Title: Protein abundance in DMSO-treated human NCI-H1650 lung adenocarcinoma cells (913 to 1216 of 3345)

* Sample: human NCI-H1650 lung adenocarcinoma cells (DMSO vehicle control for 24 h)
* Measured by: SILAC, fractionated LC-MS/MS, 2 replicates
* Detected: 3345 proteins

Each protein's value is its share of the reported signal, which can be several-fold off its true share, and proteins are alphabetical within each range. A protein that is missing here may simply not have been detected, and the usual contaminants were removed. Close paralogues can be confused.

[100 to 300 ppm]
{"Symbol": "ALDH7A1", "Protein name": "Alpha-aminoadipic semialdehyde dehydrogenase"}
{"Symbol": "AP2M1", "Protein name": "AP-2 complex subunit mu"}
{"Symbol": "APEX1", "Protein name": "DNA repair nuclease/redox regulator APEX1"}
{"Symbol": "ATOX1", "Protein name": "Copper transport protein ATOX1"}
{"Symbol": "ATP5PD", "Protein name": "ATP synthase peripheral stalk subunit d, mitochondrial"}
{"Symbol": "ATP6V1A", "Protein name": "V-type proton ATPase catalytic subunit A"}
{"Symbol": "ATP6V1B2", "Protein name": "V-type proton ATPase subunit B, brain isoform"}
{"Symbol": "BAG6", "Protein name": "Large proline-rich protein BAG6"}
{"Symbol": "BCAS2", "Protein name": "Pre-mRNA-splicing factor SPF27"}
{"Symbol": "BCLAF1", "Protein name": "Bcl-2-associated transcription factor 1"}
{"Symbol": "BSG", "Protein name": "Basigin"}
{"Symbol": "BZW1", "Protein name": "eIF5-mimic protein 2"}
{"Symbol": "CD59", "Protein name": "CD59 glycoprotein"}
{"Symbol": "CDV3", "Protein name": "Protein CDV3 homolog"}
{"Symbol": "CHCHD3", "Protein name": "MICOS complex subunit MIC19"}
{"Symbol": "CHD1", "Protein name": "Chromodomain-helicase-DNA-binding protein 1"}
{"Symbol": "CHMP4B", "Protein name": "Charged multivesicular body protein 4b"}
{"Symbol": "CLINT1", "Protein name": "Clathrin interactor 1"}
{"Symbol": "CLUH", "Protein name": "Clustered mitochondria protein homolog"}
{"Symbol": "CTSD", "Protein name": "Cathepsin D"}
{"Symbol": "DAZAP1", "Protein name": "DAZ-associated protein 1"}
{"Symbol": "DCLK1", "Protein name": "Serine/threonine-protein kinase DCLK1"}
{"Symbol": "DDX46", "Protein name": "Probable ATP-dependent RNA helicase DDX46"}
{"Symbol": "DFFA", "Protein name": "DNA fragmentation factor subunit alpha"}
{"Symbol": "DNAJB1", "Protein name": "DnaJ homolog subfamily B member 1"}
{"Symbol": "EDF1", "Protein name": "Endothelial differentiation-related factor 1"}
{"Symbol": "ERP44", "Protein name": "Endoplasmic reticulum resident protein 44"}
{"Symbol": "ETFB", "Protein name": "Electron transfer flavoprotein subunit beta"}
{"Symbol": "FAM120A", "Protein name": "Constitutive coactivator of PPAR-gamma-like protein 1"}
{"Symbol": "FARSA", "Protein name": "Phenylalanine--tRNA ligase alpha subunit"}
{"Symbol": "FARSB", "Protein name": "Phenylalanine--tRNA ligase beta subunit"}
{"Symbol": "HK1", "Protein name": "Hexokinase-1"}
{"Symbol": "IDH1", "Protein name": "Isocitrate dehydrogenase [NADP] cytoplasmic"}
{"Symbol": "ILK", "Protein name": "Scaffold protein ILK"}
{"Symbol": "LIN7C", "Protein name": "Protein lin-7 homolog C"}
{"Symbol": "LMAN2", "Protein name": "Vesicular integral-membrane protein VIP36"}
{"Symbol": "MAP3K20", "Protein name": "Mitogen-activated protein kinase kinase kinase 20"}
{"Symbol": "MARS1", "Protein name": "Methionine--tRNA ligase, cytoplasmic"}
{"Symbol": "MOB1A/MOB1B", "Protein name": "MOB kinase activator 1A"}
{"Symbol": "MTHFD1L", "Protein name": "Monofunctional C1-tetrahydrofolate synthase, mitochondrial"}
{"Symbol": "NAA10", "Protein name": "N-alpha-acetyltransferase 10"}
{"Symbol": "NAGK", "Protein name": "N-acetyl-D-glucosamine kinase"}
{"Symbol": "NDUFAB1", "Protein name": "Acyl carrier protein, mitochondrial"}
{"Symbol": "NP_001073867.1", "Protein name": "proteasome-associated protein ECM29 homolog"}
{"Symbol": "NUDCD1", "Protein name": "NudC domain-containing protein 1"}
{"Symbol": "NUP155", "Protein name": "Nuclear pore complex protein Nup155"}
{"Symbol": "OGDH", "Protein name": "2-oxoglutarate dehydrogenase complex component E1"}
{"Symbol": "PACSIN2", "Protein name": "Protein kinase C and casein kinase substrate in neurons protein 2"}
{"Symbol": "PAFAH1B3", "Protein name": "Platelet-activating factor acetylhydrolase IB subunit alpha1"}
{"Symbol": "PAIP1", "Protein name": "Polyadenylate-binding protein-interacting protein 1"}
{"Symbol": "PFDN2", "Protein name": "Prefoldin subunit 2"}
{"Symbol": "PFDN6", "Protein name": "Prefoldin subunit 6"}
{"Symbol": "PFN2", "Protein name": "Profilin-2"}
{"Symbol": "POLR2A", "Protein name": "DNA-directed RNA polymerase II subunit RPB1"}
{"Symbol": "PPP2R2A", "Protein name": "Serine/threonine-protein phosphatase 2A 55 kDa regulatory subunit B alpha isoform"}
{"Symbol": "PPP6C", "Protein name": "Serine/threonine-protein phosphatase 6 catalytic subunit"}
{"Symbol": "PRKACA", "Protein name": "cAMP-dependent protein kinase catalytic subunit alpha"}
{"Symbol": "PRPS1", "Protein name": "Ribose-phosphate pyrophosphokinase 1"}
{"Symbol": "PSMD5", "Protein name": "26S proteasome non-ATPase regulatory subunit 5"}
{"Symbol": "PSMD8", "Protein name": "26S proteasome non-ATPase regulatory subunit 8"}
{"Symbol": "PTPN1", "Protein name": "Tyrosine-protein phosphatase non-receptor type 1"}
{"Symbol": "PYCR1", "Protein name": "Pyrroline-5-carboxylate reductase 1, mitochondrial"}
{"Symbol": "QKI", "Protein name": "KH domain-containing RNA-binding protein QKI"}
{"Symbol": "RBM39", "Protein name": "RNA-binding protein 39"}
{"Symbol": "RBM8A", "Protein name": "RNA-binding protein 8A"}
{"Symbol": "RPL37A", "Protein name": "Large ribosomal subunit protein eL43"}
{"Symbol": "RPS29", "Protein name": "Small ribosomal subunit protein uS14"}
{"Symbol": "RRM2", "Protein name": "Ribonucleoside-diphosphate reductase subunit M2"}
{"Symbol": "SBDS", "Protein name": "Ribosome maturation protein SBDS"}
{"Symbol": "SCRN1", "Protein name": "Secernin-1"}
{"Symbol": "SDHB", "Protein name": "Succinate dehydrogenase [ubiquinone] iron-sulfur subunit, mitochondrial"}
{"Symbol": "SEC61A1", "Protein name": "Protein transport protein Sec61 subunit alpha isoform 1"}
{"Symbol": "SKP1", "Protein name": "S-phase kinase-associated protein 1"}
{"Symbol": "SLC2A1", "Protein name": "Solute carrier family 2, facilitated glucose transporter member 1"}
{"Symbol": "SMARCC2", "Protein name": "SWI/SNF complex subunit SMARCC2"}
{"Symbol": "SMC1A", "Protein name": "Structural maintenance of chromosomes protein 1A"}
{"Symbol": "SNRPE", "Protein name": "Small nuclear ribonucleoprotein E"}
{"Symbol": "SPR", "Protein name": "Sepiapterin reductase"}
{"Symbol": "SRP14", "Protein name": "Signal recognition particle 14 kDa protein"}
{"Symbol": "SRSF9", "Protein name": "Serine/arginine-rich splicing factor 9"}
{"Symbol": "SUPT5H", "Protein name": "Transcription elongation factor SPT5"}
{"Symbol": "TBCB", "Protein name": "Tubulin-folding cofactor B"}
{"Symbol": "TFG", "Protein name": "Protein TFG"}
{"Symbol": "TJP1", "Protein name": "Tight junction protein 1"}
{"Symbol": "TK1", "Protein name": "Thymidine kinase, cytosolic"}
{"Symbol": "TMOD3", "Protein name": "Tropomodulin-3"}
{"Symbol": "TOMM22", "Protein name": "Mitochondrial import receptor subunit TOM22 homolog"}
{"Symbol": "TWF1", "Protein name": "Twinfilin-1"}
{"Symbol": "UBE2K", "Protein name": "Ubiquitin-conjugating enzyme E2 K"}
{"Symbol": "UBTF", "Protein name": "Nucleolar transcription factor 1"}
{"Symbol": "VARS1", "Protein name": "Valine--tRNA ligase"}
{"Symbol": "WBP11", "Protein name": "WW domain-binding protein 11"}
{"Symbol": "WDR5", "Protein name": "WD repeat-containing protein 5"}
{"Symbol": "ZNF804B", "Protein name": "Zinc finger protein 804B"}

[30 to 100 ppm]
{"Gene": "ABRACL", "Protein name": "Costars family protein ABRACL"}
{"Gene": "ACACA", "Protein name": "Acetyl-CoA carboxylase 1"}
{"Gene": "ACAT1", "Protein name": "Acetyl-CoA acetyltransferase, mitochondrial"}
{"Gene": "ACO1", "Protein name": "Cytoplasmic aconitate hydratase"}
{"Gene": "AGPS", "Protein name": "Alkyldihydroxyacetonephosphate synthase, peroxisomal"}
{"Gene": "AKR1A1", "Protein name": "Aldo-keto reductase family 1 member A1"}
{"Gene": "AKR7A2", "Protein name": "Aflatoxin B1 aldehyde reductase member 2"}
{"Gene": "ANXA11", "Protein name": "Annexin A11"}
{"Gene": "AP1G1", "Protein name": "AP-1 complex subunit gamma-1"}
{"Gene": "ARF5", "Protein name": "ADP-ribosylation factor 5"}
{"Gene": "ARFGAP1", "Protein name": "ADP-ribosylation factor GTPase-activating protein 1"}
{"Gene": "ARHGAP10", "Protein name": "Rho GTPase-activating protein 10"}
{"Gene": "ARL8B", "Protein name": "ADP-ribosylation factor-like protein 8B"}
{"Gene": "ATP1B3", "Protein name": "Sodium/potassium-transporting ATPase subunit beta-3"}
{"Gene": "ATP2B1", "Protein name": "Plasma membrane calcium-transporting ATPase 1"}
{"Gene": "ATP5MF", "Protein name": "ATP synthase F(0) complex subunit f, mitochondrial"}
{"Gene": "ATXN10", "Protein name": "Ataxin-10"}
{"Gene": "BCCIP", "Protein name": "BRCA2 and CDKN1A-interacting protein"}
{"Gene": "BRIX1", "Protein name": "Ribosome biogenesis protein BRX1 homolog"}
{"Gene": "BUD31", "Protein name": "Protein BUD31 homolog"}
{"Gene": "CAPN1", "Protein name": "Calpain-1 catalytic subunit"}
{"Gene": "CDK6", "Protein name": "Cyclin-dependent kinase 6"}
{"Gene": "CHCHD2", "Protein name": "Coiled-coil-helix-coiled-coil-helix domain-containing protein 2"}
{"Gene": "CHERP", "Protein name": "Calcium homeostasis endoplasmic reticulum protein"}
{"Gene": "CNDP2", "Protein name": "Cytosolic non-specific dipeptidase"}
{"Gene": "CNOT1", "Protein name": "CCR4-NOT transcription complex subunit 1"}
{"Gene": "COL1A2", "Protein name": "Collagen alpha-2(I) chain"}
{"Gene": "COL5A1", "Protein name": "Collagen alpha-1(V) chain"}
{"Gene": "COPS8", "Protein name": "COP9 signalosome complex subunit 8"}
{"Gene": "CORO1B", "Protein name": "Coronin-1B"}
{"Gene": "COX4I1", "Protein name": "Cytochrome c oxidase subunit 4 isoform 1, mitochondrial"}
{"Gene": "COX6A1", "Protein name": "Cytochrome c oxidase subunit 6A1, mitochondrial"}
{"Gene": "CPNE3", "Protein name": "Copine-3"}
{"Gene": "CRIP2", "Protein name": "Cysteine-rich protein 2"}
{"Gene": "CRTAP", "Protein name": "Cartilage-associated protein"}
{"Gene": "CRYZ", "Protein name": "Quinone oxidoreductase"}
{"Gene": "CUL1", "Protein name": "Cullin-1"}
{"Gene": "CYFIP1", "Protein name": "Cytoplasmic FMR1-interacting protein 1"}
{"Gene": "CYRIB", "Protein name": "CYFIP-related Rac1 interactor B"}
{"Gene": "DAB2", "Protein name": "Disabled homolog 2"}
{"Gene": "DAD1", "Protein name": "Dolichyl-diphosphooligosaccharide--protein glycosyltransferase subunit DAD1"}
{"Gene": "DDT/DDTL", "Protein name": "D-dopachrome decarboxylase"}
{"Gene": "DDX18", "Protein name": "ATP-dependent RNA helicase DDX18"}
{"Gene": "DDX19A", "Protein name": "ATP-dependent RNA helicase DDX19A"}
{"Gene": "DDX42", "Protein name": "ATP-dependent RNA helicase DDX42"}
{"Gene": "DKC1", "Protein name": "H/ACA ribonucleoprotein complex subunit DKC1"}
{"Gene": "DNAJB11", "Protein name": "DnaJ homolog subfamily B member 11"}
{"Gene": "DNAJC8", "Protein name": "DnaJ homolog subfamily C member 8"}
{"Gene": "DNM2", "Protein name": "Dynamin-2"}
{"Gene": "DNMT1", "Protein name": "DNA (cytosine-5)-methyltransferase 1"}
{"Gene": "DPY30", "Protein name": "Protein dpy-30 homolog"}
{"Gene": "DRG1", "Protein name": "Developmentally-regulated GTP-binding protein 1"}
{"Gene": "EDC4", "Protein name": "Enhancer of mRNA-decapping protein 4"}
{"Gene": "EIF1AX/EIF1AY", "Protein name": "Eukaryotic translation initiation factor 1A, X-chromosomal"}
{"Gene": "EMC1", "Protein name": "ER membrane protein complex subunit 1"}
{"Gene": "EPB41L2", "Protein name": "Band 4.1-like protein 2"}
{"Gene": "ERO1A", "Protein name": "ERO1-like protein alpha"}
{"Gene": "FAM50A", "Protein name": "Protein FAM50A"}
{"Gene": "FBLN2", "Protein name": "Fibulin-2"}
{"Gene": "FKBP2", "Protein name": "Peptidyl-prolyl cis-trans isomerase FKBP2"}
{"Gene": "FKBP3", "Protein name": "Peptidyl-prolyl cis-trans isomerase FKBP3"}
{"Gene": "FLII", "Protein name": "Protein flightless-1 homolog"}
{"Gene": "GET3", "Protein name": "ATPase GET3"}
{"Gene": "GFM1", "Protein name": "Elongation factor G, mitochondrial"}
{"Gene": "GNG12", "Protein name": "Guanine nucleotide-binding protein G(I)/G(S)/G(O) subunit gamma-12"}
{"Gene": "GNPDA1", "Protein name": "Glucosamine-6-phosphate deaminase 1"}
{"Gene": "GPC1", "Protein name": "Glypican-1"}
{"Gene": "GPS1", "Protein name": "COP9 signalosome complex subunit 1"}
{"Gene": "GTPBP4", "Protein name": "GTP-binding protein 4"}
{"Gene": "GYS1", "Protein name": "Glycogen [starch] synthase, muscle"}
{"Gene": "H1-3", "Protein name": "Histone H1.3"}
{"Gene": "HLA-A", "Protein name": "HLA class I histocompatibility antigen, A alpha chain"}
{"Gene": "HMGCS1", "Protein name": "Hydroxymethylglutaryl-CoA synthase, cytoplasmic"}
{"Gene": "HMOX2", "Protein name": "Heme oxygenase 2"}
{"Gene": "HNRNPH2", "Protein name": "Heterogeneous nuclear ribonucleoprotein H2"}
{"Gene": "HSD17B4", "Protein name": "Peroxisomal multifunctional enzyme type 2"}
{"Gene": "HSPBP1", "Protein name": "Hsp70-binding protein 1"}
{"Gene": "HYPK", "Protein name": "Huntingtin-interacting protein K"}
{"Gene": "IDH3G", "Protein name": "Isocitrate dehydrogenase [NAD] subunit gamma, mitochondrial"}
{"Gene": "IGF2BP2", "Protein name": "Insulin-like growth factor 2 mRNA-binding protein 2"}
{"Gene": "IKBIP", "Protein name": "Inhibitor of nuclear factor kappa-B kinase-interacting protein"}
{"Gene": "KIF23", "Protein name": "Kinesin-like protein KIF23"}
{"Gene": "LAMB1", "Protein name": "Laminin subunit beta-1"}
{"Gene": "LETM1", "Protein name": "Mitochondrial proton/calcium exchanger protein"}
{"Gene": "LIMS1", "Protein name": "LIM and senescent cell antigen-like-containing domain protein 1"}
{"Gene": "LMNB2", "Protein name": "Lamin-B2"}
{"Gene": "LRRC47", "Protein name": "Leucine-rich repeat-containing protein 47"}
{"Gene": "LSM2", "Protein name": "U6 snRNA-associated Sm-like protein LSm2"}
{"Gene": "LSM3", "Protein name": "U6 snRNA-associated Sm-like protein LSm3"}
{"Gene": "LSM8", "Protein name": "U6 snRNA-associated Sm-like protein LSm8"}
{"Gene": "LTA4H", "Protein name": "Leukotriene A-4 hydrolase"}
{"Gene": "LUC7L3", "Protein name": "Luc7-like protein 3"}
{"Gene": "MAP1LC3B/MAP1LC3B2", "Protein name": "Microtubule-associated protein 1 light chain 3 beta"}
{"Gene": "MAP2K1", "Protein name": "Dual specificity mitogen-activated protein kinase kinase 1"}
{"Gene": "MAT2B", "Protein name": "Methionine adenosyltransferase 2 subunit beta"}
{"Gene": "MBNL1", "Protein name": "Muscleblind-like protein 1"}
{"Gene": "METAP1", "Protein name": "Methionine aminopeptidase 1"}
{"Gene": "METAP2", "Protein name": "Methionine aminopeptidase 2"}
{"Gene": "MTREX", "Protein name": "Exosome RNA helicase MTR4"}
{"Gene": "MYG1", "Protein name": "MYG1 exonuclease"}
{"Gene": "NAA50", "Protein name": "N-alpha-acetyltransferase 50"}
{"Gene": "NAMPT", "Protein name": "Nicotinamide phosphoribosyltransferase"}
{"Gene": "NAT10", "Protein name": "RNA cytidine acetyltransferase"}
{"Gene": "NCAPD2", "Protein name": "Condensin complex subunit 1"}
{"Gene": "NCBP1", "Protein name": "Nuclear cap-binding protein subunit 1"}
{"Gene": "NCEH1", "Protein name": "Neutral cholesterol ester hydrolase 1"}
{"Gene": "NDUFS1", "Protein name": "NADH-ubiquinone oxidoreductase 75 kDa subunit, mitochondrial"}
{"Gene": "NNMT", "Protein name": "Nicotinamide N-methyltransferase"}
{"Gene": "NOLC1", "Protein name": "Nucleolar and coiled-body phosphoprotein 1"}
{"Gene": "NOMO2/NOMO3/NOMO1", "Protein name": "BOS complex subunit NOMO2"}
{"Gene": "NRBP1", "Protein name": "Nuclear receptor-binding protein"}
{"Gene": "NUMA1", "Protein name": "Nuclear mitotic apparatus protein 1"}
{"Gene": "OSBP", "Protein name": "Oxysterol-binding protein 1"}
{"Gene": "OXCT1", "Protein name": "Succinyl-CoA:3-ketoacid coenzyme A transferase 1, mitochondrial"}
{"Gene": "P3H1", "Protein name": "Prolyl 3-hydroxylase 1"}
{"Gene": "P4HA2", "Protein name": "Prolyl 4-hydroxylase subunit alpha-2"}
{"Gene": "PABPN1", "Protein name": "Polyadenylate-binding protein 2"}
{"Gene": "PCYOX1", "Protein name": "Prenylcysteine oxidase 1"}
{"Gene": "PDAP1", "Protein name": "28 kDa heat- and acid-stable phosphoprotein"}
{"Gene": "PEA15", "Protein name": "Astrocytic phosphoprotein PEA-15"}
{"Gene": "PFDN1", "Protein name": "Prefoldin subunit 1"}
{"Gene": "PFKL", "Protein name": "ATP-dependent 6-phosphofructokinase, liver type"}
{"Gene": "PGRMC1", "Protein name": "Membrane-associated progesterone receptor component 1"}
{"Gene": "PGRMC2", "Protein name": "Membrane-associated progesterone receptor component 2"}
{"Gene": "PHF5A", "Protein name": "PHD finger-like domain-containing protein 5A"}
{"Gene": "PICALM", "Protein name": "Phosphatidylinositol-binding clathrin assembly protein"}
{"Gene": "PIN1", "Protein name": "Peptidyl-prolyl cis-trans isomerase NIMA-interacting 1"}
{"Gene": "PLAA", "Protein name": "Phospholipase A-2-activating protein"}
{"Gene": "PNN", "Protein name": "Pinin"}
{"Gene": "POGLUT3", "Protein name": "Protein O-glucosyltransferase 3"}
{"Gene": "POLR2B", "Protein name": "DNA-directed RNA polymerase II subunit RPB2"}
{"Gene": "POR", "Protein name": "NADPH--cytochrome P450 reductase"}
{"Gene": "PPP1R12A", "Protein name": "Protein phosphatase 1 regulatory subunit 12A"}
{"Gene": "PPP2R5D", "Protein name": "Serine/threonine-protein phosphatase 2A 56 kDa regulatory subunit delta isoform"}
{"Gene": "PPP5C", "Protein name": "Serine/threonine-protein phosphatase 5"}
{"Gene": "PRKAR2A", "Protein name": "cAMP-dependent protein kinase type II-alpha regulatory subunit"}
{"Gene": "PRKCA", "Protein name": "Protein kinase C alpha type"}
{"Gene": "PRPF4", "Protein name": "U4/U6 small nuclear ribonucleoprotein Prp4"}
{"Gene": "PRPF6", "Protein name": "Pre-mRNA-processing factor 6"}
{"Gene": "PSME1", "Protein name": "Proteasome activator complex subunit 1"}
{"Gene": "PSMF1", "Protein name": "Proteasome inhibitor PI31 subunit"}
{"Gene": "PTPA", "Protein name": "Serine/threonine-protein phosphatase 2A activator"}
{"Gene": "PXN", "Protein name": "Paxillin"}
{"Gene": "PYCR2", "Protein name": "Pyrroline-5-carboxylate reductase 2"}
{"Gene": "PYCR3", "Protein name": "Pyrroline-5-carboxylate reductase 3"}
{"Gene": "RAB18", "Protein name": "Ras-related protein Rab-18"}
{"Gene": "RAB21", "Protein name": "Ras-related protein Rab-21"}
{"Gene": "RAP1GDS1", "Protein name": "Rap1 GTPase-GDP dissociation stimulator 1"}
{"Gene": "RBM22", "Protein name": "Pre-mRNA-splicing factor RBM22"}
{"Gene": "RBP1", "Protein name": "Retinol-binding protein 1"}
{"Gene": "RBX1", "Protein name": "E3 ubiquitin-protein ligase RBX1"}
{"Gene": "RCC1", "Protein name": "Regulator of chromosome condensation"}
{"Gene": "RNPS1", "Protein name": "RNA-binding protein with serine-rich domain 1"}
{"Gene": "RPA2", "Protein name": "Replication protein A 32 kDa subunit"}
{"Gene": "RSU1", "Protein name": "Ras suppressor protein 1"}
{"Gene": "SAR1B", "Protein name": "Small COPII coat GTPase SAR1B"}
{"Gene": "SCARB2", "Protein name": "Lysosome membrane protein 2"}
{"Gene": "SEC11A", "Protein name": "Signal peptidase complex catalytic subunit SEC11A"}
{"Gene": "SERPINB6", "Protein name": "Serpin B6"}
{"Gene": "SF3B6", "Protein name": "Splicing factor 3B subunit 6"}
{"Gene": "SH3GLB1", "Protein name": "Endophilin-B1"}
{"Gene": "SLC25A4", "Protein name": "ADP/ATP translocase 1"}
{"Gene": "SLC25A6", "Protein name": "ADP/ATP translocase 3"}
{"Gene": "SLC7A5", "Protein name": "Large neutral amino acids transporter small subunit 1"}
{"Gene": "SLIRP", "Protein name": "SRA stem-loop-interacting RNA-binding protein, mitochondrial"}
{"Gene": "SMU1", "Protein name": "WD40 repeat-containing protein SMU1"}
{"Gene": "SNRNP40", "Protein name": "U5 small nuclear ribonucleoprotein 40 kDa protein"}
{"Gene": "SNRPA", "Protein name": "U1 small nuclear ribonucleoprotein A"}
{"Gene": "SNRPA1", "Protein name": "U2 small nuclear ribonucleoprotein A'"}
{"Gene": "SNRPC", "Protein name": "U1 small nuclear ribonucleoprotein C"}
{"Gene": "SNW1", "Protein name": "SNW domain-containing protein 1"}
{"Gene": "SRP54", "Protein name": "Signal recognition particle subunit SRP54"}
{"Gene": "SRPRA", "Protein name": "Signal recognition particle receptor subunit alpha"}
{"Gene": "SRSF11", "Protein name": "Serine/arginine-rich splicing factor 11"}
{"Gene": "STAU1", "Protein name": "Double-stranded RNA-binding protein Staufen homolog 1"}
{"Gene": "SUCLG1", "Protein name": "Succinate--CoA ligase [ADP/GDP-forming] subunit alpha, mitochondrial"}
{"Gene": "SUCLG2", "Protein name": "Succinate--CoA ligase [GDP-forming] subunit beta, mitochondrial"}
{"Gene": "SUGT1", "Protein name": "Protein SGT1 homolog"}
{"Gene": "TGFB1I1", "Protein name": "Transforming growth factor beta-1-induced transcript 1 protein"}
{"Gene": "TIAL1", "Protein name": "Nucleolysin TIAR"}
{"Gene": "TIMM8A", "Protein name": "Mitochondrial import inner membrane translocase subunit Tim8 A"}
{"Gene": "TIPRL", "Protein name": "TIP41-like protein"}
{"Gene": "TMEM263", "Protein name": "Transmembrane protein 263"}
{"Gene": "TMX1", "Protein name": "Thioredoxin-related transmembrane protein 1"}
{"Gene": "TOR1AIP1", "Protein name": "Torsin-1A-interacting protein 1"}
{"Gene": "TRA2A", "Protein name": "Transformer-2 protein homolog alpha"}
{"Gene": "TRA2B", "Protein name": "Transformer-2 protein homolog beta"}
{"Gene": "TRIP13", "Protein name": "Pachytene checkpoint protein 2 homolog"}
{"Gene": "TRMT112", "Protein name": "Multifunctional methyltransferase subunit TRM112-like protein"}
{"Gene": "TSNAX", "Protein name": "Translin-associated protein X"}
{"Gene": "TUBA1C", "Protein name": "Tubulin alpha-1C chain"}
{"Gene": "TWF2", "Protein name": "Twinfilin-2"}
{"Gene": "TXNDC12", "Protein name": "Thioredoxin domain-containing protein 12"}
{"Gene": "TXNDC17", "Protein name": "Thioredoxin domain-containing protein 17"}
{"Gene": "UAP1L1", "Protein name": "UDP-N-acetylhexosamine pyrophosphorylase-like protein 1"}
{"Gene": "UBA3", "Protein name": "NEDD8-activating enzyme E1 catalytic subunit"}
{"Gene": "UBQLN2", "Protein name": "Ubiquilin-2"}
{"Gene": "UFD1", "Protein name": "Ubiquitin recognition factor in ER-associated degradation protein 1"}
{"Gene": "UFM1", "Protein name": "Ubiquitin-fold modifier 1"}
{"Gene": "UMPS", "Protein name": "Uridine 5'-monophosphate synthase"}
{"Gene": "USP39", "Protein name": "Ubiquitin carboxyl-terminal hydrolase 39"}
{"Gene": "USP7", "Protein name": "Ubiquitin carboxyl-terminal hydrolase 7"}
{"Gene": "UTRN", "Protein name": "Utrophin"}
{"Gene": "VAMP3/VAMP2", "Protein name": "Vesicle-associated membrane protein 3"}
{"Gene": "VBP1", "Protein name": "Prefoldin subunit 3"}
{"Gene": "VPS26A", "Protein name": "Vacuolar protein sorting-associated protein 26A"}
{"Gene": "WDR12", "Protein name": "Ribosome biogenesis protein WDR12"}
{"Gene": "XPNPEP1", "Protein name": "Xaa-Pro aminopeptidase 1"}
{"Gene": "YKT6", "Protein name": "Synaptobrevin homolog YKT6"}
{"Gene": "ZFR", "Protein name": "Zinc finger RNA-binding protein"}